## Ependymin-like 1 (epdl1), Danio rerio [F1RA32]

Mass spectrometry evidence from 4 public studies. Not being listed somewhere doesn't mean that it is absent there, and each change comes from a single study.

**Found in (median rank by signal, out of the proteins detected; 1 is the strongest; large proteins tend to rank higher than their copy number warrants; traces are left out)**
* liver [rank 790 of 3000 (2 studies, 430 to 1200)]
* ventricle [rank 1100 of 5000 (1 study)]
* gastrointestinal tract [rank 630 of 1700 (1 study)]
* atrium [rank 1500 of 5300 (1 study)]